**Proteome of human iPSCs at day 4 of definitive endoderm differentiation (DMSO vehicle) (1 to 299 of 7778)**

Human induced pluripotent stem cells were differentiated toward definitive endoderm, a process driven by WNT, NODAL/activin and JNK signalling. These cells received only the DMSO vehicle and were harvested on day 4 of the protocol.

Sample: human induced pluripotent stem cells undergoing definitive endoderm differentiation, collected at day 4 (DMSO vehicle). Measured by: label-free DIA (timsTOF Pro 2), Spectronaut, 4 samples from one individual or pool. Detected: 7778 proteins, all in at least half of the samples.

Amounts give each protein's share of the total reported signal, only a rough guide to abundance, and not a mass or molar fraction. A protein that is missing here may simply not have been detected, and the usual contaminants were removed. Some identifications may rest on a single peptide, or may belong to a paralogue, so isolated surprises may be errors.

1. ACTB Actin, cytoplasmic 1 | 1.7%
2. H4C1 Histone H4 | 1.2%
3. EEF1A1 Elongation factor 1-alpha 1 | 0.9%
4. H2AC6 Histone H2A type 1-C | 0.88%
5. TUBB Tubulin beta chain | 0.88%
6. TUBB4B Tubulin beta-4B chain | 0.83%
7. HSP90AB1 Heat shock protein HSP 90-beta | 0.79%
8. H2BC17 Histone H2B type 1-O | 0.74%
9. CFL1 Cofilin-1 | 0.69%
10. PFN1 Profilin-1 | 0.59%
11. HSPA8 Heat shock cognate 71 kDa protein | 0.59%
12. PRDX1 Peroxiredoxin-1 | 0.59%
13. HNRNPC Heterogeneous nuclear ribonucleoproteins C1/C2 | 0.54%
14. ENO1 Alpha-enolase | 0.54%
15. VIM Vimentin | 0.5%
16. TUBA1A Tubulin alpha-1A chain | 0.5%
17. TUBB2B Tubulin beta-2B chain | 0.46%
18. YWHAZ 14-3-3 protein zeta/delta | 0.46%
19. HSPA5 Endoplasmic reticulum chaperone BiP | 0.45%
20. HNRNPA2B1 Heterogeneous nuclear ribonucleoproteins A2/B1 | 0.43%
21. GAPDH Glyceraldehyde-3-phosphate dehydrogenase | 0.42%
22. RPS27A Ubiquitin-ribosomal protein eS31 fusion protein | 0.42%
23. PKM Pyruvate kinase PKM | 0.4%
24. H3C15 Histone H3.2 | 0.4%
25. HSPA1A/HSPA1B Heat shock 70 kDa protein 1A | 0.39%
26. HSPD1 60 kDa heat shock protein, mitochondrial | 0.38%
27. H1-5 Histone H1.5 | 0.36%
28. HSP90AA1 Heat shock protein HSP 90-alpha | 0.35%
29. EIF4A1 Eukaryotic initiation factor 4A-I | 0.35%
30. GSTP1 Glutathione S-transferase P | 0.34%
31. HSP90B1 Endoplasmin | 0.34%
32. ACTG1 Actin, cytoplasmic 2 | 0.33%
33. HSPA2 Heat shock-related 70 kDa protein 2 | 0.33%
34. PDIA3 Protein disulfide-isomerase A3 | 0.32%
35. TPI1 Triosephosphate isomerase | 0.32%
36. RPLP0 Large ribosomal subunit protein uL10 | 0.31%
37. H1-4 Histone H1.4 | 0.31%
38. HLA-A HLA class I histocompatibility antigen, A alpha chain | 0.31%
39. HNRNPU Heterogeneous nuclear ribonucleoprotein U | 0.3%
40. RPL4 Large ribosomal subunit protein uL4 | 0.29%
41. FSCN1 Fascin | 0.28%
42. RPS3 Small ribosomal subunit protein uS3 | 0.28%
43. RPSA Small ribosomal subunit protein uS2 | 0.28%
44. KRT19 Keratin, type I cytoskeletal 19 | 0.28%
45. RACK1 Small ribosomal subunit protein RACK1 | 0.27%
46. EEF2 Elongation factor 2 | 0.27%
47. TUBA3E Tubulin alpha-3E chain | 0.27%
48. PPIA Peptidyl-prolyl cis-trans isomerase A | 0.26%
49. HNRNPA1 Heterogeneous nuclear ribonucleoprotein A1 | 0.26%
50. SLC25A5 ADP/ATP translocase 2 | 0.26%
51. RAN GTP-binding nuclear protein Ran | 0.25%
52. RPS8 Small ribosomal subunit protein eS8 | 0.25%
53. FLNA Filamin-A | 0.25%
54. HSP90AB3P Putative heat shock protein HSP 90-beta-3 | 0.25%
55. PPIB Peptidyl-prolyl cis-trans isomerase B | 0.24%
56. PCBP2 Poly(rC)-binding protein 2 | 0.24%
57. HNRNPD Heterogeneous nuclear ribonucleoprotein D0 | 0.24%
58. CKB Creatine kinase B-type | 0.23%
59. HNRNPK Heterogeneous nuclear ribonucleoprotein K | 0.23%
60. RPS9 Small ribosomal subunit protein uS4 | 0.23%
61. ALDOA Fructose-bisphosphate aldolase A | 0.22%
62. RPL7A Large ribosomal subunit protein eL8 | 0.22%
63. KRT8 Keratin, type II cytoskeletal 8 | 0.22%
64. HNRNPM Heterogeneous nuclear ribonucleoprotein M | 0.21%
65. HNRNPH1 Heterogeneous nuclear ribonucleoprotein H | 0.21%
66. RPL11 Large ribosomal subunit protein uL5 | 0.21%
67. YWHAB 14-3-3 protein beta/alpha | 0.21%
68. ATP5F1B ATP synthase F(1) complex subunit beta, mitochondrial | 0.2%
69. SERPINH1 Serpin H1 | 0.2%
70. EEF1G Elongation factor 1-gamma | 0.2%
71. H2BC12L Histone H2B type F-S | 0.2%
72. DDX17 Probable ATP-dependent RNA helicase DDX17 | 0.2%
73. VCP Transitional endoplasmic reticulum ATPase | 0.2%
74. IGF2BP1 Insulin-like growth factor 2 mRNA-binding protein 1 | 0.2%
75. NCL Nucleolin | 0.2%
76. FASN Fatty acid synthase | 0.19%
77. HSPE1 10 kDa heat shock protein, mitochondrial | 0.19%
78. KRT18 Keratin, type I cytoskeletal 18 | 0.19%
79. LIN28A Protein lin-28 homolog A | 0.19%
80. MIF Macrophage migration inhibitory factor | 0.19%
81. PCBP1 Poly(rC)-binding protein 1 | 0.18%
82. RPS18 Small ribosomal subunit protein uS13 | 0.18%
83. ATP5F1A ATP synthase F(1) complex subunit alpha, mitochondrial | 0.18%
84. RPS4Y1 Small ribosomal subunit protein eS4, Y isoform 1 | 0.18%
85. RPL7 Large ribosomal subunit protein uL30 | 0.18%
86. TKT Transketolase | 0.18%
87. RPL23A Large ribosomal subunit protein uL23 | 0.17%
88. MDH1 Malate dehydrogenase, cytoplasmic | 0.17%
89. MYL12B/MYL12A Myosin regulatory light chain 12B | 0.17%
90. RPS2 Small ribosomal subunit protein uS5 | 0.17%
91. CCT8 T-complex protein 1 subunit theta | 0.17%
92. HSPA9 Stress-70 protein, mitochondrial | 0.17%
93. LDHA L-lactate dehydrogenase A chain | 0.17%
94. RPL14 Large ribosomal subunit protein eL14 | 0.16%
95. TUBA4A Tubulin alpha-4A chain | 0.16%
96. RPL13 Large ribosomal subunit protein eL13 | 0.16%
97. PGK1 Phosphoglycerate kinase 1 | 0.15%
98. RPL12 Large ribosomal subunit protein uL11 | 0.15%
99. SFPQ Splicing factor, proline- and glutamine-rich | 0.15%
100. SNRPD3 Small nuclear ribonucleoprotein Sm D3 | 0.15%
101. USP17L3/USP17L5/USP17L15/… Ubiquitin carboxyl-terminal hydrolase 17-like protein 3 | 0.15%
102. PAICS Bifunctional phosphoribosylaminoimidazole carboxylase/phosphoribosylaminoimidazole succinocarboxamide synthetase | 0.14%
103. SLC3A2 Amino acid transporter heavy chain SLC3A2 | 0.14%
104. IDH1 Isocitrate dehydrogenase [NADP] cytoplasmic | 0.14%
105. GTF2I General transcription factor II-I | 0.14%
106. RBMX RNA-binding motif protein, X chromosome | 0.14%
107. UBA1 Ubiquitin-like modifier-activating enzyme 1 | 0.13%
108. PDIA6 Protein disulfide-isomerase A6 | 0.13%
109. DPYSL5 Dihydropyrimidinase-related protein 5 | 0.13%
110. RPS16 Small ribosomal subunit protein uS9 | 0.13%
111. RPL22 Large ribosomal subunit protein eL22 | 0.13%
112. TPM4 Tropomyosin alpha-4 chain | 0.13%
113. RPL30 Large ribosomal subunit protein eL30 | 0.13%
114. PHGDH D-3-phosphoglycerate dehydrogenase | 0.13%
115. TPM2 Tropomyosin beta chain | 0.12%
116. SLC2A3 Solute carrier family 2, facilitated glucose transporter member 3 | 0.12%
117. NONO Non-POU domain-containing octamer-binding protein | 0.12%
118. PGD 6-phosphogluconate dehydrogenase, decarboxylating | 0.12%
119. PHB1 Prohibitin 1 | 0.12%
120. SERPINB9 Serpin B9 | 0.12%
121. ARHGDIA Rho GDP-dissociation inhibitor 1 | 0.12%
122. RPS4X Small ribosomal subunit protein eS4, X isoform | 0.12%
123. TRIM28 Transcription intermediary factor 1-beta | 0.11%
124. CCT6A T-complex protein 1 subunit zeta | 0.11%
125. PABPC1 Polyadenylate-binding protein 1 | 0.11%
126. SET Protein SET | 0.11%
127. DHFR Dihydrofolate reductase | 0.11%
128. HNRNPL Heterogeneous nuclear ribonucleoprotein L | 0.11%
129. GDI2 Rab GDP dissociation inhibitor beta | 0.11%
130. NME2 Nucleoside diphosphate kinase B | 0.11%
131. ANXA2 Annexin A2 | 0.11%
132. PRDX6 Peroxiredoxin-6 | 0.11%
133. RPL18 Large ribosomal subunit protein eL18 | 0.11%
134. ERP29 Endoplasmic reticulum resident protein 29 | 0.11%
135. XRCC6 X-ray repair cross-complementing protein 6 | 0.1%
136. CNDP2 Cytosolic non-specific dipeptidase | 0.1%
137. RPS6 Small ribosomal subunit protein eS6 | 0.1%
138. RPS28 Small ribosomal subunit protein eS28 | 0.1%
139. H3-7 Histone H3-7 | 0.1%
140. MDH2 Malate dehydrogenase, mitochondrial | 0.1%
141. CPSF7 Cleavage and polyadenylation specificity factor subunit 7 | 0.1%
142. DDX39B Spliceosome RNA helicase DDX39B | 0.1%
143. CLTC Clathrin heavy chain 1 | 0.1%
144. RPL15 Large ribosomal subunit protein eL15 | 0.1%
145. SEL1L Protein sel-1 homolog 1 | 0.1%
146. EIF5A Eukaryotic translation initiation factor 5A-1 | 0.1%
147. CALR Calreticulin | 0.1%
148. SSRP1 FACT complex subunit SSRP1 | 0.098%
149. GANAB Neutral alpha-glucosidase AB | 0.098%
150. ACLY ATP-citrate synthase | 0.096%
151. HMGB3 High mobility group protein B3 | 0.096%
152. ARPC4 Actin-related protein 2/3 complex subunit 4 | 0.094%
153. RPS13 Small ribosomal subunit protein uS15 | 0.093%
154. NARS2 Asparaginyl-tRNA synthetase | 0.093%
155. RPL23 Large ribosomal subunit protein uL14 | 0.093%
156. CCT2 T-complex protein 1 subunit beta | 0.092%
157. RPS7 Small ribosomal subunit protein eS7 | 0.092%
158. TAGLN Transgelin | 0.091%
159. FLNB Filamin-B | 0.091%
160. RUVBL1 RuvB-like 1 | 0.091%
161. KPNB1 Importin subunit beta-1 | 0.089%
162. DDX5 Probable ATP-dependent RNA helicase DDX5 | 0.089%
163. GOT1 Aspartate aminotransferase, cytoplasmic | 0.089%
164. RPN1 Dolichyl-diphosphooligosaccharide--protein glycosyltransferase subunit 1 | 0.089%
165. PARP1 Poly [ADP-ribose] polymerase 1 | 0.089%
166. NECTIN2 Nectin-2 | 0.088%
167. RPS12 Small ribosomal subunit protein eS12 | 0.088%
168. STIP1 Stress-induced-phosphoprotein 1 | 0.088%
169. CLIC1 Chloride intracellular channel protein 1 | 0.088%
170. RPS3A Small ribosomal subunit protein eS1 | 0.088%
171. ACTA1 Actin, alpha skeletal muscle | 0.086%
172. HNRNPDL Heterogeneous nuclear ribonucleoprotein D-like | 0.086%
173. TALDO1 Transaldolase | 0.086%
174. ANXA6 Annexin A6 | 0.086%
175. VCL Vinculin | 0.085%
176. ACTN1 Alpha-actinin-1 | 0.085%
177. RPS15A Small ribosomal subunit protein uS8 | 0.085%
178. RDX Radixin | 0.084%
179. STMN1 Stathmin | 0.084%
180. BSG Basigin | 0.083%
181. SYNCRIP Heterogeneous nuclear ribonucleoprotein Q | 0.082%
182. SLC25A3 Solute carrier family 25 member 3 | 0.082%
183. PRDX3 Thioredoxin-dependent peroxide reductase, mitochondrial | 0.082%
184. H2AC20 Histone H2A type 2-C | 0.082%
185. YWHAG 14-3-3 protein gamma | 0.082%
186. PCNA Proliferating cell nuclear antigen | 0.079%
187. WDR1 WD repeat-containing protein 1 | 0.079%
188. DDX3X ATP-dependent RNA helicase DDX3X | 0.079%
189. ILF3 Interleukin enhancer-binding factor 3 | 0.079%
190. H1-1 Histone H1.1 | 0.078%
191. EEF1D Elongation factor 1-delta | 0.078%
192. H1-3 Histone H1.3 | 0.078%
193. RCC2 Protein RCC2 | 0.078%
194. RPL6 Large ribosomal subunit protein eL6 | 0.077%
195. ILF2 Interleukin enhancer-binding factor 2 | 0.077%
196. NPM1 Nucleophosmin | 0.076%
197. PDIA4 Protein disulfide-isomerase A4 | 0.076%
198. NPEPPS Puromycin-sensitive aminopeptidase | 0.076%
199. HSPA4 Heat shock 70 kDa protein 4 | 0.076%
200. PDLIM1 PDZ and LIM domain protein 1 | 0.075%
201. NACA Nascent polypeptide-associated complex subunit alpha, muscle-specific form | 0.075%
202. RAB11B Ras-related protein Rab-11B | 0.074%
203. P4HB Protein disulfide-isomerase | 0.074%
204. SUMO2 Small ubiquitin-related modifier 2 | 0.074%
205. RPS10 Small ribosomal subunit protein eS10 | 0.074%
206. NAP1L1 Nucleosome assembly protein 1-like 1 | 0.074%
207. ARL8B ADP-ribosylation factor-like protein 8B | 0.073%
208. KHSRP Far upstream element-binding protein 2 | 0.073%
209. GNB1 Guanine nucleotide-binding protein G(I)/G(S)/G(T) subunit beta-1 | 0.073%
210. BCAT2 Branched-chain-amino-acid aminotransferase, mitochondrial | 0.072%
211. RPL26L1 Ribosomal protein uL24-like | 0.072%
212. TMPO Lamina-associated polypeptide 2, isoforms beta/gamma | 0.072%
213. CCT4 T-complex protein 1 subunit delta | 0.072%
214. FBL rRNA 2'-O-methyltransferase fibrillarin | 0.071%
215. SNRPE Small nuclear ribonucleoprotein E | 0.071%
216. AGL Glycogen debranching enzyme | 0.071%
217. PRMT1 Protein arginine N-methyltransferase 1 | 0.071%
218. ANXA5 Annexin A5 | 0.071%
219. RPL10 Large ribosomal subunit protein uL16 | 0.07%
220. CCT3 T-complex protein 1 subunit gamma | 0.069%
221. RPS5 Small ribosomal subunit protein uS7 | 0.069%
222. RPL10A Large ribosomal subunit protein uL1 | 0.069%
223. PODXL Podocalyxin | 0.069%
224. NEFH Neurofilament heavy polypeptide | 0.069%
225. PTBP1 Polypyrimidine tract-binding protein 1 | 0.068%
226. RPL8 Large ribosomal subunit protein uL2 | 0.068%
227. FGF17 Fibroblast growth factor 17 | 0.068%
228. DPYSL3 Dihydropyrimidinase-related protein 3 | 0.068%
229. FAU Ubiquitin-like FUBI-ribosomal protein eS30 fusion protein | 0.068%
230. EEF1B2 Elongation factor 1-beta | 0.068%
231. RPL27A Large ribosomal subunit protein uL15 | 0.067%
232. TUBA1C Tubulin alpha-1C chain | 0.067%
233. VDAC2 Non-selective voltage-gated ion channel VDAC2 | 0.066%
234. ACYP1 Acylphosphatase-1 | 0.065%
235. SF3B3 Splicing factor 3B subunit 3 | 0.065%
236. LRPPRC Leucine-rich PPR motif-containing protein, mitochondrial | 0.065%
237. DDX6 Probable ATP-dependent RNA helicase DDX6 | 0.065%
238. RPL27 Large ribosomal subunit protein eL27 | 0.064%
239. LMNB1 Lamin-B1 | 0.064%
240. TUBB6 Tubulin beta-6 chain | 0.064%
241. TAGLN2 Transgelin-2 | 0.064%
242. PGAM1 Phosphoglycerate mutase 1 | 0.063%
243. HSPH1 Heat shock protein 105 kDa | 0.063%
244. RPS17 Small ribosomal subunit protein eS17 | 0.063%
245. UGP2 UTP--glucose-1-phosphate uridylyltransferase | 0.063%
246. NHERF1 Na(+)/H(+) exchange regulatory cofactor NHE-RF1 | 0.062%
247. ST13 Hsc70-interacting protein | 0.062%
248. XRCC5 X-ray repair cross-complementing protein 5 | 0.062%
249. UBE2I SUMO-conjugating enzyme UBC9 | 0.062%
250. SEPTIN2 Septin-2 | 0.062%
251. RPS20 Small ribosomal subunit protein uS10 | 0.062%
252. TARS1 Threonine--tRNA ligase 1, cytoplasmic | 0.062%
253. UBE2D2 Ubiquitin-conjugating enzyme E2 D2 | 0.062%
254. DYNC1H1 Cytoplasmic dynein 1 heavy chain 1 | 0.061%
255. RPS23 Small ribosomal subunit protein uS12 | 0.061%
256. RPL18A Large ribosomal subunit protein eL20 | 0.06%
257. SLC25A13 Electrogenic aspartate/glutamate antiporter SLC25A13, mitochondrial | 0.06%
258. RPS24 Small ribosomal subunit protein eS24 | 0.06%
259. PEBP1 Phosphatidylethanolamine-binding protein 1 | 0.06%
260. RPL38 Large ribosomal subunit protein eL38 | 0.06%
261. PSAP Prosaposin | 0.06%
262. YWHAQ 14-3-3 protein theta | 0.06%
263. MAPRE1 Microtubule-associated protein RP/EB family member 1 | 0.059%
264. G3BP1 Ras GTPase-activating protein-binding protein 1 | 0.059%
265. MYH10 Myosin-10 | 0.059%
266. PHB2 Prohibitin-2 | 0.059%
267. LRRC59 Leucine-rich repeat-containing protein 59 | 0.059%
268. DDOST Dolichyl-diphosphooligosaccharide--protein glycosyltransferase 48 kDa subunit | 0.058%
269. MGST2 Microsomal glutathione S-transferase 2 | 0.058%
270. HMGB1 High mobility group protein B1 | 0.058%
271. TXN Thioredoxin | 0.058%
272. FKBP1A Peptidyl-prolyl cis-trans isomerase FKBP1A | 0.057%
273. VAT1 Synaptic vesicle membrane protein VAT-1 homolog | 0.057%
274. FUS RNA-binding protein FUS | 0.057%
275. SRSF7 Serine/arginine-rich splicing factor 7 | 0.057%
276. RPS29 Small ribosomal subunit protein uS14 | 0.057%
277. PSMB2 Proteasome subunit beta type-2 | 0.057%
278. TXNDC17 Thioredoxin domain-containing protein 17 | 0.057%
279. RPL31 Large ribosomal subunit protein eL31 | 0.056%
280. ZNF638 Zinc finger protein 638 | 0.056%
281. PRKDC DNA-dependent protein kinase catalytic subunit | 0.056%
282. GPI Glucose-6-phosphate isomerase | 0.056%
283. HNRNPA0 Heterogeneous nuclear ribonucleoprotein A0 | 0.056%
284. GOT2 Aspartate aminotransferase, mitochondrial | 0.056%
285. LASP1 LIM and SH3 domain protein 1 | 0.056%
286. JPT2 Jupiter microtubule associated homolog 2 | 0.056%
287. CCT7 T-complex protein 1 subunit eta | 0.056%
288. RALY RNA-binding protein Raly | 0.056%
289. SNRPN Small nuclear ribonucleoprotein-associated protein N | 0.056%
290. HNRNPR Heterogeneous nuclear ribonucleoprotein R | 0.055%
291. CANX Calnexin | 0.055%
292. DDX21 Nucleolar RNA helicase 2 | 0.055%
293. RTN4 Reticulon-4 | 0.055%
294. PRDX2 Peroxiredoxin-2 | 0.055%
295. SND1 Staphylococcal nuclease domain-containing protein 1 | 0.054%
296. MCM5 DNA replication licensing factor MCM5 | 0.054%
297. PSMA1 Proteasome subunit alpha type-1 | 0.054%
298. HNRNPF Heterogeneous nuclear ribonucleoprotein F | 0.054%
299. FUBP1 Far upstream element-binding protein 1 | 0.054%

Besides histones, actin, tubulins, chaperones and translation factors, the intermediate filament proteins vimentin and keratin 19 are among the most abundant proteins. The four replicates are repeat cultures derived from a single individual.